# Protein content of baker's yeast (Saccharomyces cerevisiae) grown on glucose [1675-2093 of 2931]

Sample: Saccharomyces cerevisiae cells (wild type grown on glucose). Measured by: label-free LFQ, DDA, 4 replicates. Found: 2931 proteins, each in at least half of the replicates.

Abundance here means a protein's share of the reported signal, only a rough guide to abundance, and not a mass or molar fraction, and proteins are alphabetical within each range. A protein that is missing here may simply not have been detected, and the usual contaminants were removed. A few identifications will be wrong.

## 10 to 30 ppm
gene	protein name
ABD1	mRNA cap guanine-N(7) methyltransferase
ABF1	ARS-binding factor 1
ABZ1	Aminodeoxychorismate synthase
ABZ2	Aminodeoxychorismate lyase
AFG1	Protein AFG1
AFG3	Mitochondrial inner membrane m-AAA protease component YTA10
AIM21	Altered inheritance of mitochondria protein 21
AKL1	Serine/threonine-protein kinase AKL1
ALB1	Ribosome biogenesis protein ALB1
ALD2	Aldehyde dehydrogenase [NAD(P)+] 1
ALG1	Chitobiosyldiphosphodolichol beta-mannosyltransferase
ANP1	Mannan polymerase II complex ANP1 subunit
APL1	AP-2 complex subunit beta
APL3	AP-2 complex subunit alpha
APN1	Apurinic-apyrimidinic endonuclease 1
APT2	Adenine phosphoribosyltransferase 2
ARA2	D-arabinose 1-dehydrogenase
ARH1	Probable NADPH:adrenodoxin oxidoreductase, mitochondrial
ARO9	Aromatic amino acid aminotransferase 2
ARP4	Actin-related protein 4
ARP8	Actin-like protein ARP8
ATP11	Protein ATP11, mitochondrial
ATP12	Protein ATP12, mitochondrial
ATP16	ATP synthase subunit delta, mitochondrial
ATP25	ATPase synthesis protein 25, mitochondrial
ATX1	Copper chaperone ATX1
AVT7	Vacuolar amino acid transporter 7
BDF1	Bromodomain-containing factor 1
BET4	Geranylgeranyl transferase type-2 subunit alpha
BFR2	Protein BFR2
BNI5	Bud neck protein 5
BOL2	BolA-like protein 2
BOL3	BolA-like protein 3
BOS1	Protein transport protein BOS1
BPT1	Bile pigment transporter 1
BUD20	Bud site selection protein 20
BUD23	18S rRNA (guanine(1575)-N(7))-methyltransferase
BUD27	Bud site selection protein 27
BUD6	Bud site selection protein 6
BZZ1	Protein BZZ1
CAB3	Coenzyme A biosynthesis protein 3
CBF1	Centromere-binding protein 1
CBP3	Protein CBP3, mitochondrial
CBP6	Cytochrome B pre-mRNA-processing protein 6
CCC1	Protein CCC1
CDC24	Cell division control protein 24
CDC25	Cell division control protein 25
CDC34	Ubiquitin-conjugating enzyme E2-34 kDa
CDC8	Thymidylate kinase
CDC9	DNA ligase 1
CHD1	Chromo domain-containing protein 1
CIT3	Citrate synthase 3, mitochondrial
CLC1	Clathrin light chain
CLP1	mRNA cleavage and polyadenylation factor CLP1
CMC2	COX assembly mitochondrial protein 2
CMK1	Calcium/calmodulin-dependent protein kinase I
CMS1	Protein CMS1
CNB1	Calcineurin subunit B
COG1	Conserved oligomeric Golgi complex subunit 1
COG3	Conserved oligomeric Golgi complex subunit 3
COG4	Conserved oligomeric Golgi complex subunit 4
COQ1	Hexaprenyl pyrophosphate synthase, mitochondrial
COQ11	MIOREX complex component 2
COT1	Vacuolar zinc transporter COT1
COX13	Cytochrome c oxidase subunit 13, mitochondrial
CPT1	Cholinephosphotransferase 1
CSL4	Exosome complex component CSL4
CTK3	CTD kinase subunit gamma
CUE1	Coupling of ubiquitin conjugation to ER degradation protein 1
CUE5	Ubiquitin-binding protein CUE5
DBP6	ATP-dependent RNA helicase DBP6
DBP8	ATP-dependent RNA helicase DBP8
DDI1	DNA damage-inducible protein 1
DDR48	Stress protein DDR48
DEG1	tRNA pseudouridine(38/39) synthase
DET1	Broad-range acid phosphatase DET1
DGK1	CTP-dependent diacylglycerol kinase 1
DID2	Vacuolar protein-sorting-associated protein 46
DIP2	U3 small nucleolar RNA-associated protein 12
DIP5	Dicarboxylic amino acid permease
DNF1	Phospholipid-transporting ATPase DNF1
DOT6	Transcriptional regulatory protein DOT6
DPB4	DNA polymerase epsilon subunit D
DPH1	2-(3-amino-3-carboxypropyl)histidine synthase subunit 1
DPP1	Diacylglycerol pyrophosphate phosphatase 1
DTD1	D-aminoacyl-tRNA deacylase
ECM21	Protein ECM21
ECM32	Putative ATP-dependent RNA helicase ECM32
EDC3	Enhancer of mRNA-decapping protein 3
ELP4	Elongator complex protein 4
EMP46	Protein EMP46
ENP2	Ribosome biogenesis protein ENP2
ENT1	Epsin-1
ERG24	Delta(14)-sterol reductase ERG24
ERV41	ER-derived vesicles protein ERV41
EXP1	ER export of PMA1 protein 1
FAA3	Long-chain-fatty-acid--CoA ligase 3
FAR8	Factor arrest protein 8
FIS1	Mitochondrial fission 1 protein
FMP27	Protein FMP27, mitochondrial
FMP46	Putative redox protein FMP46, mitochondrial
FOL3	Dihydrofolate synthetase
FSF1	Sideroflexin FSF1
FUN30	ATP-dependent helicase FUN30
FUS3	Mitogen-activated protein kinase FUS3
GDH2	NAD-specific glutamate dehydrogenase
GGA1	ADP-ribosylation factor-binding protein GGA1
GIM4	Prefoldin subunit 2
GIP3	GLC7-interacting protein 3
GLE2	mRNA export factor GLE2
GNT1	Glucose N-acetyltransferase 1
GPA2	Guanine nucleotide-binding protein alpha-2 subunit
GPM3	Phosphoglycerate mutase 3
GRX4	Monothiol glutaredoxin-4
GRX7	Monothiol glutaredoxin-7
GRX8	Glutaredoxin-8
GTB1	Glucosidase 2 subunit beta
GYL1	Probable GTPase-activating protein GYL1
HAT1	Histone acetyltransferase type B catalytic subunit
HEM14	Protoporphyrinogen oxidase
HEM4	Uroporphyrinogen-III synthase
HFA1	Acetyl-CoA carboxylase, mitochondrial
HIF1	HAT1-interacting factor 1
HMG2	3-hydroxy-3-methylglutaryl-coenzyme A reductase 2
HNT2	Bis(5'-adenosyl)-triphosphatase
HPA3	D-amino-acid N-acetyltransferase HPA3
HPM1	Histidine protein methyltransferase 1
HRB1	Serine/arginine (SR)-type shuttling mRNA binding protein HRB1
HSE1	Class E vacuolar protein-sorting machinery protein HSE1
HTZ1	Histone H2A.Z
ICL1	Isocitrate lyase
IKI1	Elongator complex protein 5
IMH1	Golgin IMH1
IML2	Inclusion body clearance protein IML2
IMP2'	Sugar utilization regulatory protein IMP2
IMP3	U3 small nucleolar ribonucleoprotein protein IMP3
INP54	Phosphatidylinositol 4,5-bisphosphate 5-phosphatase INP54
IRA2	Inhibitory regulator protein IRA2
IRC22	Increased recombination centers protein 22
ISC1	Inositol phosphosphingolipids phospholipase C
IXR1	Intrastrand cross-link recognition protein
JIP5	WD repeat-containing protein JIP5
JSN1	Protein JSN1
KAE1	tRNA N6-adenosine threonylcarbamoyltransferase
KCS1	Inositol hexakisphosphate kinase 1
KEX1	Pheromone-processing carboxypeptidase KEX1
KTR4	Probable mannosyltransferase KTR4
LAC1	Ceramide synthase LAC1
LCB3	Dihydrosphingosine 1-phosphate phosphatase LCB3
LNP1	Endoplasmic reticulum junction formation protein lunapark
LOC1	60S ribosomal subunit assembly/export protein LOC1
LRG1	Rho-GTPase-activating protein LRG1
LRP1	Exosome complex protein LRP1
LSB1	LAS seventeen-binding protein 1
LSM1	LSM1-LSM7 complex subunit LSM1
LSM4	LSM complex subunit LSM4
MAM3	Protein MAM3
MCM5	Minichromosome maintenance protein 5
MDR1	GTPase-activating protein GYP2
MGR1	Mitochondrial inner membrane i-AAA protease supercomplex subunit MGR1
MGR3	Mitochondrial inner membrane i-AAA protease supercomplex subunit MGR3
MIA40	Mitochondrial intermembrane space import and assembly protein 40
MIC19	MICOS complex subunit MIC19
MIC26	MICOS subunit MIC26
MLP2	Protein MLP2
MOT2	General negative regulator of transcription subunit 4
MPD1	Protein disulfide-isomerase MPD1
MPP10	U3 small nucleolar RNA-associated protein MPP10
MPS3	Spindle pole body assembly component MPS3
MRP4	Small ribosomal subunit protein uS2m
MRPL11	Large ribosomal subunit protein uL10m
MRPL13	Large ribosomal subunit protein mL50
MRPL17	Large ribosomal subunit protein mL46
MRPL22	Large ribosomal subunit protein uL22m
MRPL35	Large ribosomal subunit protein mL38
MRPL4	Large ribosomal subunit protein uL29m
MRPL40	Large ribosomal subunit protein uL24m
MRPL8	Large ribosomal subunit protein bL17m
MRPS17	Small ribosomal subunit protein uS17m
MRPS28	Small ribosomal subunit protein uS15m
MRPS35	Small ribosomal subunit protein mS45
MRPS5	Small ribosomal subunit protein uS5m
MRPS9	Small ribosomal subunit protein uS9m
MSW1	Tryptophan--tRNA ligase, mitochondrial
MYO1	Myosin-1
MYO3	Myosin-3
NDC80	Kinetochore protein NDC80
NEO1	Phospholipid-transporting ATPase NEO1
NGL2	RNA exonuclease NGL2
NGR1	Negative growth regulatory protein NGR1
NNR1	NAD(P)H-hydrate epimerase
NOP4	Nucleolar protein 4
NOP53	Ribosome biogenesis protein NOP53
NPL6	Chromatin structure-remodeling complex subunit RSC7
NRK1	Nicotinamide riboside kinase
NRP1	Putative RNA-binding protein involved in heterochromatin assembly
NUC1	Mitochondrial nuclease
NUP1	Nucleoporin NUP1
NUS1	Dehydrodolichyl diphosphate synthase complex subunit NUS1
OCA1	Putative tyrosine-protein phosphatase OCA1
OCH1	Initiation-specific alpha-1,6-mannosyltransferase
OM45	Mitochondrial outer membrane protein OM45
ORM2	Protein ORM2
OSH3	Oxysterol-binding protein homolog 3
OST5	Dolichyl-diphosphooligosaccharide--protein glycosyltransferase subunit OST5
OTU1	Ubiquitin thioesterase OTU1
PAR32	Protein PAR32
PBP4	Protein PBP4
PCC1	EKC/KEOPS complex subunit PCC1
PCF11	Protein PCF11
PCT1	Choline-phosphate cytidylyltransferase
PDE2	3',5'-cyclic-nucleotide phosphodiesterase 2
PDS5	Sister chromatid cohesion protein PDS5
PDX1	Pyruvate dehydrogenase complex protein X component, mitochondrial
PEP5	E3 ubiquitin-protein ligase PEP5
PEX14	Peroxisomal membrane protein PEX14
PEX30	Peroxisomal membrane protein PEX30
PIK1	Phosphatidylinositol 4-kinase PIK1
PIN4	RNA-binding protein PIN4
PKC1	Protein kinase C-like 1
PMC1	Calcium-transporting ATPase 2
PMT6	Dolichyl-phosphate-mannose--protein mannosyltransferase 6
POA1	ADP-ribose 1''-phosphate phosphatase
POF1	Nicotinamide mononucleotide adenylyltransferase
POL12	DNA polymerase alpha subunit B
POL2	DNA polymerase epsilon catalytic subunit A
POP2	Poly(A) ribonuclease POP2
PPH22	Serine/threonine-protein phosphatase PP2A-2 catalytic subunit
PRP28	Pre-mRNA-splicing ATP-dependent RNA helicase PRP28
PRS2	Ribose-phosphate pyrophosphokinase 2
PSD1	Phosphatidylserine decarboxylase proenzyme 1, mitochondrial
PSK1	Serine/threonine-protein kinase PSK1
PSK2	Serine/threonine-protein kinase PSK2
PTC7	Protein phosphatase 2C homolog 7, mitochondrial
PTH2	Peptidyl-tRNA hydrolase 2
PUF3	mRNA-binding protein PUF3
PXP2	Peroxisomal protein 2
QCR10	Cytochrome b-c1 complex subunit 10, mitochondrial
QCR6	Cytochrome b-c1 complex subunit 6, mitochondrial
RAD6	Ubiquitin-conjugating enzyme E2 2
RAS1	Ras-like protein 1
RAV1	Regulator of V-ATPase in vacuolar membrane protein 1
RBD2	Rhomboid-type serine protease 2
RDH54	DNA repair and recombination protein RDH54
REB1	DNA-binding protein REB1
REI1	Cytoplasmic 60S subunit biogenesis factor REI1
REX4	RNA exonuclease 4
RFA3	Replication factor A protein 3
RFC1	Replication factor C subunit 1
RGD2	Rho-GTPase-activating protein RGD2
RGR1	Mediator of RNA polymerase II transcription subunit 14
RHO2	GTP-binding protein RHO2
RIM11	Serine/threonine-protein kinase RIM11/MSD1
RIM20	pH-response regulator protein palA/RIM20
RIO1	Serine/threonine-protein kinase RIO1
RMD9	RNA-binding protein RMD9, mitochondrial
RNA14	mRNA 3'-end-processing protein RNA14
RNR3	Ribonucleoside-diphosphate reductase large chain 2
ROY1	Non-SCF-type F-box protein ROY1
RPA43	DNA-directed RNA polymerase I subunit RPA43
RPB10	DNA-directed RNA polymerases I, II, and III subunit RPABC5
RPB4	DNA-directed RNA polymerase II subunit RPB4
RPB7	DNA-directed RNA polymerase II subunit RPB7
RPB9	DNA-directed RNA polymerase II subunit RPB9
RPC10	DNA-directed RNA polymerases I, II, and III subunit RPABC4
RPC53	DNA-directed RNA polymerase III subunit RPC4
RPD3	Histone deacetylase RPD3
RPL22B	Large ribosomal subunit protein eL22B
RPL36A	Large ribosomal subunit protein eL36A
RPS26A	Small ribosomal subunit protein eS26A
RRI2	COP9 signalosome complex subunit 10
RRP45	Exosome complex component RRP45
RRP46	Exosome complex component RRP46
RRS1	Regulator of ribosome biosynthesis
RSC3	Chromatin structure-remodeling complex protein RSC3
RSC6	Chromatin structure-remodeling complex protein RSC6
RSM26	Small ribosomal subunit protein mS42
RSM28	Small ribosomal subunit protein mS46
RSM7	Small ribosomal subunit protein uS7m
RTC5	Restriction of telomere capping protein 5
RTF1	RNA polymerase-associated protein RTF1
RTT106	Histone chaperone RTT106
RUB1	NEDD8-like protein RUB1
RUP1	UBA domain-containing protein RUP1
RXT2	Transcriptional regulatory protein RXT2
SAD1	Pre-mRNA-splicing factor SAD1
SAG1	Alpha-agglutinin
SAM3	S-adenosylmethionine permease SAM3
SAM35	Sorting assembly machinery 35 kDa subunit
SAS10	Something about silencing protein 10
SBH2	Protein transport protein SBH2
SCC4	MAU2 chromatid cohesion factor homolog
SCD6	Protein SCD6
SCP1	Transgelin
SCT1	Glycerol-3-phosphate O-acyltransferase 1
SEC1	Protein transport protein SEC1
SEC10	Exocyst complex component SEC10
SEC11	Signal peptidase complex catalytic subunit SEC11
SEC2	Rab guanine nucleotide exchange factor SEC2
SEC39	Protein transport protein SEC39
SEC5	Exocyst complex component SEC5
SEC8	Exocyst complex component SEC8
SEG1	Eisosome protein SEG1
SFH1	Chromatin structure-remodeling complex subunit SFH1
SGD1	Suppressor of glycerol defect protein 1
SGV1	Serine/threonine-protein kinase BUR1
SIP5	Protein SIP5
SKI6	Exosome complex component SKI6
SKI8	Antiviral protein SKI8
SLM1	Phosphatidylinositol 4,5-bisphosphate-binding protein SLM1
SMC1	Structural maintenance of chromosomes protein 1
SMC3	Structural maintenance of chromosomes protein 3
SMD3	Small nuclear ribonucleoprotein Sm D3
SMM1	tRNA-dihydrouridine(20) synthase [NAD(P)+]
SNC2	Synaptobrevin homolog 2
SNF7	Vacuolar-sorting protein SNF7
SNU114	Pre-mRNA-splicing factor SNU114
SNX3	Sorting nexin-3
SPE4	Spermine synthase SPE4
SPT15	TATA-box-binding protein
SPT8	SAGA complex subunit SPT8
SRP102	Signal recognition particle receptor subunit beta
SRP14	Signal recognition particle subunit SRP14
SSQ1	Iron-sulfur cluster biogenesis chaperone, mitochondrial
STB3	Protein STB3
STU2	Protein STU2
STV1	V-type proton ATPase subunit a, Golgi isoform
SUB1	RNA polymerase II transcriptional coactivator SUB1
SVP26	Protein SVP26
SWA2	Auxilin-like clathrin uncoating factor SWA2
SWI3	SWI/SNF complex subunit SWI3
TAE1	Alpha N-terminal protein methyltransferase 1
TAF12	SAGA complex/transcription factor TFIID complex subunit TAF12
TAH1	TPR repeat-containing protein associated with Hsp90
TCD1	tRNA threonylcarbamoyladenosine dehydratase 1
TFA2	Transcription initiation factor IIE subunit beta
THI80	Thiamine pyrophosphokinase
THO2	THO complex subunit 2
TIM13	Mitochondrial import inner membrane translocase subunit TIM13
TIM54	Mitochondrial import inner membrane translocase subunit TIM54
TMA16	Translation machinery-associated protein 16
TMA7	Translation machinery-associated protein 7
TOA2	Transcription initiation factor IIA subunit 2
TOP1	DNA topoisomerase 1
TPK1	cAMP-dependent protein kinase type 1
TPK2	cAMP-dependent protein kinase type 2
TPK3	cAMP-dependent protein kinase type 3
TRM10	tRNA (guanine(9)-N1)-methyltransferase
TRM11	tRNA (guanine(10)-N(2))-methyltransferase
TRM2	tRNA (uracil(54)-C(5))-methyltransferase
TRM44	tRNA (uracil-O(2)-)-methyltransferase
TRM7	tRNA (cytidine(32)/guanosine(34)-2'-O)-methyltransferase
TRM9	tRNA (carboxymethyluridine(34)-5-O)-methyltransferase
TRP1	N-(5'-phosphoribosyl)anthranilate isomerase
TRZ1	Ribonuclease Z
TSC10	3-ketodihydrosphingosine reductase TSC10
TSR2	Pre-rRNA-processing protein TSR2
TVP23	Golgi apparatus membrane protein TVP23
TYW3	tRNA wybutosine-synthesizing protein 3
UBC6	Ubiquitin-conjugating enzyme E2 6
UBP10	Ubiquitin carboxyl-terminal hydrolase 10
UBX5	UBX domain-containing protein 5
UBX7	UBX domain-containing protein 7
UME1	Transcriptional regulatory protein UME1
URH1	Uridine nucleosidase
UTP13	U3 small nucleolar RNA-associated protein 13
UTP14	U3 small nucleolar RNA-associated protein 14
UTP21	U3 small nucleolar RNA-associated protein 21
UTP23	rRNA-processing protein UTP23
UTP4	U3 small nucleolar RNA-associated protein 4
UTP7	U3 small nucleolar RNA-associated protein 7
UTP8	U3 small nucleolar RNA-associated protein 8
UTR1	NAD(+) kinase
UTR2	Congo red hypersensitive protein 2
VAC14	Vacuole morphology and inheritance protein 14
VMA22	Vacuolar ATPase assembly protein VMA22
VOA1	V0 assembly protein 1
VPS17	Vacuolar protein sorting-associated protein 17
VPS29	Vacuolar protein sorting-associated protein 29
VPS45	Vacuolar protein sorting-associated protein 45
VPS5	Vacuolar protein sorting-associated protein 5
VPS75	Vacuolar protein sorting-associated protein 75
VPS9	Vacuolar protein sorting-associated protein 9
VTC1	Vacuolar transporter chaperone complex subunit 1
VTC3	Vacuolar transporter chaperone 3 complex subunit 3
WHI2	Growth regulation protein
WTM2	Transcriptional modulator WTM2
YBR085C-A	Uncharacterized protein YBR085C-A
YBR242W	5'-deoxynucleotidase YBR242W
YCK3	Casein kinase I homolog 3
YCR087C-A	UPF0743 protein YCR087C-A
YDR061W	Uncharacterized ABC transporter ATP-binding protein YDR061W
YER152C	Uncharacterized protein YER152C
YGK1	5'-deoxynucleotidase YGK1
YGP1	Protein YGP1
YGR017W	Uncharacterized protein YGR017W
YHR127W	Uncharacterized protein YHR127W
YIF1	Protein transport protein YIF1
YIH1	Protein IMPACT homolog
YIP5	Protein YIP5
YJR096W	Uncharacterized oxidoreductase YJR096W
YKL069W	Free methionine-R-sulfoxide reductase
YLR413W	Cell membrane protein YLR413W
YMC1	Mitochondrial glycine transporter YMC1
YML082W	Putative cystathionine gamma-synthase YML082W
YML6	Large ribosomal subunit protein uL4m
YMR074C	Uncharacterized protein YMR074C
YMR196W	Uncharacterized protein YMR196W
YMR209C	Uncharacterized protein YMR209C
YMR31	Alpha-ketoglutarate dehydrogenase subunit 4, mitochondrial
YND1	Golgi apyrase
YNL040W	Putative alanyl-tRNA editing protein alaX
YOR111W	dTTP/UTP pyrophosphatase
YPK9	Vacuolar cation-transporting ATPase YPK9
YPP1	Cargo-transport protein YPP1
YPR114W	Uncharacterized TLC domain-containing protein YPR114W
YPT32	GTP-binding protein YPT32/YPT11
YVC1	Calcium channel YVC1
ZNG1	Zinc-regulated GTPase metalloprotein activator 1